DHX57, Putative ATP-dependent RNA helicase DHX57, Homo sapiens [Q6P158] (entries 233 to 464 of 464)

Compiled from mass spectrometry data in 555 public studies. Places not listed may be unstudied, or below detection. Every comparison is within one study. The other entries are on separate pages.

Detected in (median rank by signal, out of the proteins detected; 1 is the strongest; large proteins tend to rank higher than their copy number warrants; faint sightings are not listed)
- trophoblast stem cells — #3100 of 5200 (2 studies, 2700 to 3500)
- SW1990 cells — #3600 of 7000 (1 study)
- medulloblastoma tumor — #3900 of 8300 (1 study)
- liver sinusoidal endothelial cells — #3600 of 6800 (1 study)
- 22Rv1 cells — #3300 of 6000 (5 studies, 2600 to 4700)
- KM12SM cells — #3600 of 6700 (1 study)
- N/TERT keratinocytes — #3000 of 4700 (1 study)
- RPMI-8226 cells — #3400 of 6200 (2 studies, 2900 to 3900)
- SUM159PT cells — #3500 of 6400 (3 studies, 3000 to 3600)
- telencephalic organoids — #3400 of 5900 (1 study)
- sperm — #3600 of 6800 (2 studies, 3000 to 4200)
- SKOV3-IP1 cells — #3500 of 6300 (1 study)
- BLM cells — #3900 of 7700 (1 study)
- GP2d cells — #3500 of 6200 (1 study)
- IGROV1 cells — #3200 of 5200 (1 study)
- endothelial cells — #2900 of 4300 (1 study)
- SK-MEL-147 cells — #4000 of 8000 (1 study)
- Ishikawa cells — #3700 of 6800 (1 study)
- DU145 cells — #3500 of 6200 (2 studies, 3000 to 4000)
- kidney organoids — #2900 of 4200 (1 study)
- LS1034 cells — #4000 of 7900 (1 study)
- esophagus — #3500 of 5900 (2 studies, 2800 to 4200)
- H4 cells — #3300 of 5100 (1 study)
- HUVEC-CS cells — #3500 of 5900 (1 study)
- organotypic epidermis — #3800 of 6700 (1 study)
- KM12C cells — #3800 of 6800 (1 study)
- HPNE cells — #3200 of 4900 (1 study)
- Calu-3 cells — #4000 of 7400 (1 study)
- Huh7 cells — #4000 of 7400 (6 studies, 2800 to 4900)
- MOLT-4 cells — #3300 of 5000 (1 study)
- NCI-H1975 cells — #4100 of 7900 (1 study)
- Calu-3 cells (Homo sapiens with Severe acute respiratory syndrome coronavirus 2) — #4000 of 7400 (2 studies, 3700 to 4300)
- SK-N-BE(2)-C cells — #3200 of 4700 (1 study)
- MDA-MB-231 cells — #3800 of 6800 (8 studies, middle half 3200 to 4300)
- MRC-5 cells (Homo sapiens with Simian adenovirus Y25 with Severe acute respiratory syndrome coronavirus 2) — #3600 of 5900 (1 study)
- Hs 578T cells — #3500 of 5600 (2 studies, 3300 to 3800)
- SK-OV-3 cells — #3300 of 4900 (1 study)
- brain endothelial cells — #4300 of 8500 (1 study)
- A549-ACE2 cells (Homo sapiens with Severe acute respiratory syndrome-related coronavirus) — #3500 of 5700 (1 study)
- H460 cells — #3800 of 6500 (1 study)
- HPAC cells — #3700 of 6100 (1 study)
- MCF7 and T47D cells — #4100 of 7400 (1 study)
- HFF-1 cells — #3500 of 5400 (3 studies, 2200 to 3600)
- dentate gyrus — #3300 of 4900 (1 study)
- iPSC-derived dopaminergic neurons — #4400 of 8800 (1 study)
- T-ALL cells — #4100 of 7500 (1 study)
- double-positive cells — #3600 of 5800 (1 study)
- DKFZ-BT40 cells — #3600 of 5600 (1 study)
- neurons — #3600 of 5800 (1 study)
- aortic endothelial cells — #4400 of 8600 (1 study)
- MEG-01 cells — #4100 of 7300 (2 studies)
- LNCaP cells — #3900 of 6500 (4 studies, 3100 to 4000)
- CD34+ hematopoietic stem/progenitor cells — #4000 of 7000 (1 study)
- Ewing sarcoma xenograft tumors (Homo sapiens with Mus musculus) — #3600 of 5600 (1 study)
- MRC-5 cells — #3700 of 5900 (1 study)
- SK-MEL-2 cells — #3900 of 6600 (1 study)
- urothelial cells — #4200 of 7500 (1 study)
- KURAMOCHI cells — #3500 of 5100 (1 study)
- lung endothelial cells — #4500 of 8500 (1 study)
- UM-UC-3 cells — #3500 of 5200 (1 study)
- LPS141 cells — #4500 of 8200 (1 study)
- OPM-2 cells — #4400 of 8100 (1 study)
- MD55A3 cells — #4300 of 7700 (1 study)
- urothelial cells (Homo sapiens with BK polyomavirus) — #4300 of 7500 (1 study)
- AML cells — #4100 of 6600 (1 study)
- midbrain organoids — #3900 of 6300 (1 study)
- MFM223 and MDA-MB-231 cells — #4200 of 6900 (1 study)
- iPSC-derived cardiomyocytes — #4000 of 6500 (3 studies, 2600 to 4100)
- H441 cells — #4400 of 7700 (2 studies, 3800 to 5000)
- kidney endothelial cells — #4600 of 8500 (1 study)
- adrenal gland — #4200 of 6900 (2 studies, 3800 to 4600)
- A431 cells — #4500 of 8000 (2 studies, 4000 to 5000)
- colon organoids — #3700 of 5400 (2 studies, 2300 to 5100)
- A375R cells — #3800 of 5600 (1 study)
- skin organoid epidermis — #4300 of 7100 (1 study)
- colon cancer cells — #4000 of 6100 (1 study)
- HMy2.C1R cells — #4500 of 7700 (1 study)
- blood outgrowth endothelial cells — #4700 of 8300 (1 study)
- VL-17A cells — #4100 of 6100 (1 study)
- SW1463 cells — #4800 of 8600 (1 study)
- kidney — #4200 of 6400 (1 study)
- HMC3 cells — #4700 of 8100 (2 studies, 3900 to 5500)
- melanoma — #4500 of 7400 (2 studies, 4100 to 4900)
- mobilized peripheral blood CD34+ cells — #4800 of 8300 (1 study)
- PEO1 cells — #4200 of 6300 (1 study)
- liver endothelial cells — #4800 of 8400 (1 study)
- THP-1 cells — #4300 of 6600 (2 studies, 3900 to 4700)
- luminal progenitor cells — #4100 of 5800 (1 study)
- cardiac endothelial cells — #4900 of 8400 (1 study)
- breast tumor — #4400 of 6700 (1 study)
- retinal pigment epithelium — #4600 of 7100 (1 study)
- ovarian tumor — #4900 of 8100 (2 studies, 3500 to 6300)
- metastatic pancreatic ductal adenocarcinoma tumor — #4500 of 7000 (1 study)
- LP-1 cells — #4900 of 8100 (1 study)
- endothelial colony forming cells — #5000 of 8300 (1 study)
- renal proximal tubular epithelial cells — #4700 of 7500 (1 study)
- Huh7 cells (Homo sapiens with SARS coronavirus) — #4400 of 6500 (1 study)
- AsPC-1 cells — #4500 of 6700 (1 study)
- T47D cells — #4600 of 6900 (1 study)
- Ewing sarcoma cells — #4700 of 7300 (1 study)
- renal proximal tubular epithelial cells (Homo sapiens with BK polyomavirus) — #4800 of 7500 (1 study)
- N/TERT-1 keratinocytes — #4600 of 6900 (1 study)
- OVCAR-8 cells — #4500 of 6600 (1 study)
- gastric cancer cell lines — #4900 of 7500 (1 study)
- kidney tubulointerstitium — #4600 of 6800 (1 study)
- colon goblet cells — #4700 of 6800 (1 study)
- prostate cancer organoids — #4800 of 7100 (1 study)
- placenta barrier model — #4900 of 7200 (1 study)
- Huh7 cells (Homo sapiens with MERS coronavirus) — #4800 of 6900 (1 study)
- WM239A cells — #4900 of 7200 (1 study)
- breast — #5000 of 7300 (1 study)
- iPSC-derived macrophages — #5900 of 9100 (1 study)
- prefrontal cortex — #5800 of 8500 (1 study)

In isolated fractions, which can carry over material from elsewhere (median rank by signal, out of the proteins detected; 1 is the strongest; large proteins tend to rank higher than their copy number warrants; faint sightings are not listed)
- H1299 cells, nuclear inclusions — #330 of 3300 (1 study)
- fibroblasts, organelles (Homo sapiens with Murine respirovirus) — #950 of 6700 (1 study)
- fibroblasts, organelles — #980 of 6700 (1 study)
- HEK293F cells, sucrose cushion pellet — #560 of 2000 (1 study)
- HEK293T cells, microsomes — #1100 of 6400 (1 study)
- RPE1 cells, chromatin — #990 of 4600 (1 study)
- HEK293T cells, REEP5-positive ER membrane vesicles — #1100 of 3700 (1 study)
- fibroblasts, cytosol — #1800 of 6100 (1 study)

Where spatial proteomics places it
- high-density nucleosol, including ribosome — HCC827 cells, MCF7 cells, NCI-H322 cells, U251 cells
- nucleus — U2OS cells, NCI-H1975 cells, NCI-H2009 cells, NCI-H727 cells

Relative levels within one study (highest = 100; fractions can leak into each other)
- induced pluripotent stem cells 100, RKO cells 63, HT-29 cells 45
- HEK293T cells 100, SK-N-AS cells 88, CAL-33 cells 67, Jurkat cells 25
- SNU-182 cells 100, PLC/PRF/5 cells 96, HLF cells 95, HLE cells 90, down to SNU-387 cells 19
- NCI-H2030 cells 100, BLM cells 44, A431 cells 44, SK-MEL-147 cells 42, down to Jurkat cells 21
- Panc 10.05 cells 100, MIA PaCa-2 cells 45, PANC-1 cells 35, SW1990 cells 27, down to AsPC-1 cells 15
- A549 cells 100, U2OS cells 97, HEK293 cells 90, RKO cells 81, down to HepG2 cells 31
- SNU-182 cells 100, PLC/PRF/5 cells 96, HLF cells 95, HLE cells 90, down to SNU-387 cells 18

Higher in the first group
- human Calu-3 cells; SARS-CoV-2 infection (24 h) vs mock: 1.3-fold (n=3)
- human Daoy medulloblastoma cells; LIN28B siRNA vs non-targeting control siRNA: 1.6-fold (n=3)
- human neocortex-derived neuroepithelial stem cell cultures; 60 days of differentiation vs undifferentiated stem cells: 1.5-fold (n=3)
- human HEK293 Flp-In T-REx cells; ATP5MG-tFT expression vs no fusion protein: quantified only in ATP5MG-tFT (n=4)
- human induced pluripotent stem cells differentiated into keratinocytes in culture; passage 0 vs day 17 of differentiation: 1.5-fold (n=5)
- lung tissue of non-small cell lung cancer patients; lung tumor vs normal tumor-adjacent tissue: 2.1-fold (n=25)
- human NCI-H510 small cell lung cancer cells with doxycycline-inducible ONECUT2; ONECUT2 induction with doxycycline vs uninduced: 1.9-fold (n=4)
- human induced pluripotent stem cell-derived retinal pigment epithelium monolayers; 48 h after enzymatic dissociation vs undissociated monolayer: 1.3-fold (n=3)
- human U937 promonocytic cells; DON plus prostratin vs untreated: 1.4-fold (n=3)

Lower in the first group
- human A375 melanoma cells; CR-1-31-B (10 nM, 36 h) vs DMSO: 1.5-fold (n=4)
- human A549 cells expressing doxycycline-induced V5-tagged proteins; IFNα (500 U/ml, 16 h) vs no IFNα, in V5-EGFP expressing cells: 1.6-fold (n=3)
- chromatin fraction of human BLaER1 cells; 24 h after induction vs uninduced, both DMSO vehicle: quantified only in 0 h DMSO (n=3)
- human BxPC-3 pancreatic ductal adenocarcinoma cells; RS-35d (20 µM, 24 h) vs DMSO vehicle: 3-fold (n=3)
- embryoid bodies differentiated from human HS980 embryonic stem cells vs human HS980 embryonic stem cells; embryoid body differentiation vs undifferentiated stem cells: 1.3-fold (n=3)
- human HCT116 cells; indisulam (24 h) vs DMSO: 1.6-fold (n=6)
- human HCT116 colorectal cancer cells; CSC-enriched spheroids in serum-free 3D culture vs adherent parental cells in serum-containing medium: 6.9-fold (n=3)
- human HMC3 microglial cells; narciclasine (24 h) vs DMSO: 1.6-fold (n=3)
- proliferative early-passage human IMR90 lung fibroblasts; DMAG-17 (3 days) vs untreated: 2-fold (n=3)
- H9 human embryonic stem cells differentiating into induced neurons by NGN2 induction; day 4 vs day 0 of neuronal differentiation: 1.4-fold (n=2)
- H9 human embryonic stem cells differentiating into induced neurons by NGN2 induction; day 6 vs day 0 of neuronal differentiation: 1.4-fold (n=2)
- H9 human embryonic stem cells differentiating into induced neurons by NGN2 induction; day 8 vs day 0 of neuronal differentiation: 1.4-fold (n=2)
- H9 human embryonic stem cells differentiating into induced neurons by NGN2 induction; day 10 vs day 0 of neuronal differentiation: 1.4-fold (n=2)
- H9 human embryonic stem cells differentiating into induced neurons by NGN2 induction; day 12 vs day 0 of neuronal differentiation: 1.4-fold (n=2)
- human iPSC-derived NGN2-induced glial-free excitatory neurons (igNeurons) differentiated from iPSCs; 9 days of differentiation vs undifferentiated iPSCs: 4-fold (n=3)
- human iPSC-derived NGN2-induced glial-free excitatory neurons (igNeurons) differentiated from iPSCs; day 40 neurons vs undifferentiated iPSCs: quantified only in iPSC day 0 (n=3)
- human iPSC-derived cardiomyocytes; day 60 vs day 5 of maturation, cTnC D65A mutant: 5-fold (n=3)
- human induced pluripotent stem cells differentiated into keratinocytes in culture; day 17 of differentiation vs day 0: 2.2-fold (n=5)
- human KOLF2.1J iPSCs differentiated into neurons in culture; day 28 of neuronal differentiation vs undifferentiated iPSCs: 1.6-fold (n=5)
- human NGN3-inducible iPSC-derived neurons (NGN3m line) differentiated in culture; day 5 vs day 0 of doxycycline-induced NGN3 differentiation: 1.7-fold (n=3)
- human Ff-I01 iPSCs differentiated into hepatocyte-like cells in 2D culture; day 7 of differentiation vs day 0 iPSCs: 1.6-fold (n=3)
- human Ff-I01 iPSCs differentiated into hepatocyte-like cells in 2D culture; day 11 of differentiation vs day 0 iPSCs: 1.4-fold (n=3)
- human Ff-I01 iPSCs differentiated into hepatocyte-like cells in 2D culture; day 13 of differentiation vs day 0 iPSCs: 1.9-fold (n=3)
- human Ff-I01 iPSCs differentiated into hepatocyte-like cells in 2D culture; day 17 of differentiation vs day 0 iPSCs: 3.5-fold (n=2)
- human Ff-I01 iPSCs differentiated into hepatocyte-like cells in 2D culture; day 21 of differentiation vs day 0 iPSCs: 4.2-fold (n=3)
- human MCF-7 breast cancer cells FACS-sorted from 3D spheroids; co-culture with neural progenitor cells vs spheroids alone: 1.3-fold (n=4)
- human MCF7 breast cancer cells; tamoxifen-resistant (TAMR) vs parental, both serum-starved and unstimulated: 1.8-fold (n=3)
- human MCF7 breast cancer cells; long-term estrogen-deprived (LTED) cells in their own estrogen-free medium vs parental cells in normal medium: 1.8-fold (n=3)
- human MCF7 breast cancer cells; tamoxifen-resistant (TAMR) cells with 4-hydroxytamoxifen vs parental cells in normal medium: 1.7-fold (n=3)
- human MCF7 breast cancer cells; long-term estrogen deprivation vs parental regular medium: 1.9-fold (n=3)
- human SH-SY5Y neuroblastoma cells; retinoic acid (7 days) vs vehicle: 1.8-fold (n=3)
- human U251 glioblastoma cells under continuous temozolomide treatment; temozolomide for 6 days vs untreated: 1.6-fold (n=5)
- tissue-engineered human veins; reconditioning with whole blood vs decellularized: 2.3-fold (n=15)
- human WaGa Merkel cell carcinoma cells; TA shRNA knockdown vs no knockdown, both with doxycycline for 9 days: quantified only in control (n=3)
- human WI-38 fibroblast cells; aging vs control: 1.4-fold

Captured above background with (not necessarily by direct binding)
- anti-His pull-downs from human A549 lung carcinoma cells transfected with GFP-His-tagged constructs; NCAP-GFP-His pull-down vs GFP-His alone, both untreated: quantified only in NCAP, untreated (n=3)
- anti-V5 pull-downs from human COV318 ovarian cancer cells; V5-CT45 pull-down vs V5 alone: 2.5-fold (n=3)
- pull-downs from cultured human cells; RPS3 pull-down vs control pull-down: quantified only in RPS3 (n=3)
- tagged-bait pull-downs from human Flp-In T-REx 293 cells; ADAR1 p110 wild-type bait vs GFP control bait, no interferon: quantified only in p110 WT untreated (n=3)
- tagged-bait pull-downs from human Flp-In T-REx 293 cells; ADAR1 p110 wild-type bait vs GFP control bait, interferon treated: quantified only in p110 WT IFN (n=3)
- tagged-bait pull-downs from human Flp-In T-REx 293 cells; ADAR1 p150 wild-type bait vs GFP control bait, interferon treated: quantified only in p150 WT IFN (n=3)
- lncRNA RAP-MS pull-downs from human foreskin fibroblasts lytically infected with HCMV Toledo; RNA1.2 sense probe vs antisense probe: quantified only in RNA1.2 sense (n=2)
- lncRNA RAP-MS pull-downs from human foreskin fibroblasts lytically infected with HCMV Toledo; RNA4.9 sense probe vs antisense probe: quantified only in RNA4.9 sense (n=2)
- anti-GFP pull-downs from human HEK293 cells expressing ZCCHC4-GFP vs anti-GFP pull-downs from human HEK293 cells expressing GFP; ZCCHC4-GFP pull-down vs GFP alone: quantified only in ZCCHC4-GFP (n=6)
- StrepTactin pull-downs from human HEK293 Flp-In T-REx cells; wild-type FUBI-eS30-StHA pull-down vs HASt-GFP pull-down: quantified only in FUBI-eS30 WT (n=3)
- StrepTactin pull-downs from human HEK293 Flp-In T-REx cells; G73,74A FUBI-eS30-StHA pull-down vs HASt-GFP pull-down: quantified only in G73,74A mutant (n=3)
- StrepTactin pull-downs from human HEK293 Flp-In T-REx cells; G74V FUBI-eS30-StHA pull-down vs HASt-GFP pull-down: quantified only in G74V mutant (n=3)
- proximity-labelled proteins in human Flp-In T-REx 293 UPF3B knockout cells; TurboID-UPF3B wild type vs TurboID control: quantified only in UPF3B wild type (n=3)
- anti-FLAG pull-downs from human Flp-In T-REx HEK-293 cells expressing BirA-FLAG-GATAD1; GATAD1 S102A pull-down vs non-induced control: quantified only in GATAD1 S102A (n=3)
- pull-downs with recombinant K57A-Rlig1 from lysates of human HEK293 Rlig1-knockout cells vs pull-downs with beads alone from lysates of human HEK293 Rlig1-knockout cells; K57A-Rlig1 pull-down vs bead control, menadione-treated cells: 2.7-fold (n=3)
- anti-Flag pull-downs from human HEK293 cells stably expressing Flag vector or Flag-GNL3; Flag-GNL3 pull-down vs Flag vector control pull-down: quantified only in Flag-GNL3 (n=3)
- streptavidin pull-downs of biotinylated proteins from human HEK293 Flp-In cells expressing TurboID-RNF10 vs streptavidin pull-downs of biotinylated proteins from human HEK293 Flp-In cells expressing TurboID-eGFP; TurboID-RNF10 (24 h) pull-down vs TurboID-eGFP (6 h induction) pull-down: 3.4-fold (n=3)
- anti-GFP co-IPs from human HEK293T cells expressing eGFP-tagged proteins; wild-type eGFP-FUS co-IP vs FLAG-eGFP control co-IP: 84-fold (n=3)
- anti-GFP co-IPs from human HEK293T cells expressing eGFP-tagged proteins; P525L eGFP-FUS co-IP vs FLAG-eGFP control co-IP: 99-fold (n=3)
- human 293T cells; organic solvent extraction followed by Ti4+-IMAC capture vs total cell lysate: 14-fold (n=3)
- StrepII pull-downs from human HEK293T cells; StrepII-GIGYF2 pull-down vs mock transfection beads: 2.4-fold (n=3)
- StrepII pull-downs from human HEK293T cells; StrepII-GIGYF2 pull-down with RNase A vs mock transfection beads: 4-fold (n=3)
- StrepII pull-downs from human HEK293T cells; StrepII-GIGYF2 pull-down from spliceostatin A-treated cells vs mock transfection beads: 2.2-fold (n=3)
- Strep pull-downs from human HEK293T cells; Strep-Nsp8 (with Nsp7) pull-down vs mock-transfected control pull-down: quantified only in Strep-Nsp8 with Nsp7 (n=3)
- Strep/FLAG-tag pull-downs from human HEK293T cells; LCA5 pull-down vs RAF1 control pull-down, in TTC30A/B double knockout cells: 2.5-fold (n=4)
- anti-FLAG pull-downs from human HEK293T cells transfected with N-terminal Strep-Flag-tagged constructs; CEP70 CC1-2 fragment pull-down vs RAF1 control pull-down: 8.4-fold (n=6)
- anti-FLAG pull-downs from human HEK293T cells; FLAG-SpCas9 wild type pull-down vs FLAG empty vector: 6.8-fold (n=3)
- anti-FLAG pull-downs from human HEK293T cells; FLAG-SpCas9 EAAE mutant pull-down vs FLAG empty vector: 5.6-fold (n=2)
- anti-dsRNA antibody pull-downs from RNase T1-treated human HEK293T cell lysate; K1 anti-dsRNA antibody pull-down vs control, after RNase T1 treatment: quantified only in K1 antibody (n=4)
- anti-FLAG pull-downs from human HEK293T cells; RPL19-9xFLAG pull-down vs parental HEK293T pull-down: quantified only in RPL19 bait (n=4)
- anti-FLAG pull-downs from human HEK293T cells; RPL28-9xFLAG pull-down vs parental HEK293T pull-down: quantified only in RPL28 bait (n=4)
- anti-FLAG pull-downs from human HEK293T cells; RPS18-9xFLAG pull-down vs parental HEK293T pull-down: quantified only in RPS18 bait (n=4)
- anti-FLAG pull-downs from human HEK293T cells; Flag-YTHDC1 pull-down vs empty vector pull-down: 7-fold (n=3)
- 2'O-Me RNA antisense affinity purifications from human umbilical vein endothelial cells (HUVEC) lysates; cZNF292 circRNA probe pull-down vs control probe pull-down: 2.2-fold (n=8)
- anti-GFP pull-downs from human iPSC-derived neurons; wild-type FUS-eGFP pull-down vs untargeted control pull-down: quantified only in FUS WT (n=3)
- RNA pull-downs from differentiated primary human skeletal muscle myotubes; TMEM9B-AS1 RNA pull-down vs negative control RNA pull-down: quantified only in TMEM9B-AS1 RNA (n=3)
- anti-FLAG pull-downs from human OVCAR5 cells; FLAG-CT45 pull-down vs FLAG alone: 3.3-fold (n=3)
- anti-V5 pull-downs from human OVCAR5 ovarian cancer cells; V5-CT45 pull-down vs V5 alone: 2.7-fold (n=3)
- streptavidin pull-downs of biotinylated proteins from human RKO cells expressing TurboID-TRIM52 vs streptavidin pull-downs of biotinylated proteins from human RKO cells expressing TurboID-EGFP; TurboID-TRIM52 pull-down vs TurboID-EGFP pull-down, both untreated: 2.1-fold (n=3)
- GFP-Trap pull-downs from human U2OS cells with doxycycline-inducible GFP-FAM111 constructs; GFP-FAM111A wild type with doxycycline vs no doxycycline: quantified only in FAM111A WT (n=3)
- streptavidin pull-downs of APEX-biotinylated proteins from tetracycline-induced human U2OS cells under sodium arsenate stress; G3BP1-APEX vs NES-APEX pull-down, both with QUMA-1 and arsenate stress: 2.2-fold (n=4)
- streptavidin pull-downs of biotinylated proteins from human U87-MG cells expressing doxycycline-induced MX2 constructs with TurboID; MX2-TurboID fusion vs TurboID released from MX2 (T2A control), no interferon: 4.7-fold (n=4)
- streptavidin pull-downs of biotinylated proteins from human U87-MG cells expressing doxycycline-induced MX2 constructs with TurboID; MX2-TurboID fusion vs TurboID released from MX2 (T2A control), both infected with HSV-1: 5-fold (n=4)

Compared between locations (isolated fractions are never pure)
- Homo sapiens CD4+ T cells; nucleus vs cytosol, resting cells: 2.7-fold lower (n=3)
- Homo sapiens CD4+ T cells; membrane/organelle fraction vs cytosol, resting cells: 2.5-fold lower (n=3)
- Homo sapiens; fibroblasts vs iPSCs: 1.6-fold lower (n=3)
- Homo sapiens HEK293F cells; nuclear fraction vs cytoplasmic fraction: 1.7-fold lower (n=4)
- human HEK293T cells expressing cleavable epitope-tagged REEP5; microsomes vs cell lysate: 1.4-fold higher (n=3)
- human HEK293T cells expressing cleavable epitope-tagged SEC61b; microsomes vs cell lysate: 1.6-fold higher (n=3)
- Homo sapiens; HT-29 cells vs iPSCs: 2.2-fold lower (n=3)
- Homo sapiens; KURAMOCHI vs NIHOVCAR3 cells: 1.5-fold lower (n=6)
- Homo sapiens; liver sinusoidal endothelial cells vs hepatocytes: 28-fold higher (n=3)
- extracellular vesicles from human MDA-MB-231 breast cancer cells; MoVes vs small EVs: 1.8-fold lower (n=3)
- Homo sapiens; RKO cells vs iPSCs: 1.6-fold lower (n=3)

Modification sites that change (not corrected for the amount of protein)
- S127 phosphorylation (Q6P158): human foreskin fibroblast HFF-1 cells; monkeypox virus infection (24 h) vs mock: 3.1-fold lower (n=5)
- S127 phosphorylation (Q6P158): human OVCAR5 ovarian cancer cells; cisplatin for 24 h vs untreated, V5-CT45 cells: 1.7-fold higher (n=4)
- S132 phosphorylation (Q6P158): human SW-480 colorectal adenocarcinoma cells; LB-100 (4 µM, 12 h) vs untreated: 1.5-fold lower (n=4)
- S77 phosphorylation (Q6P158): human BL-2 Burkitt lymphoma cells; 30 min anti-IgM stimulation vs unstimulated, both with DMSO solvent: 1.9-fold higher (n=2)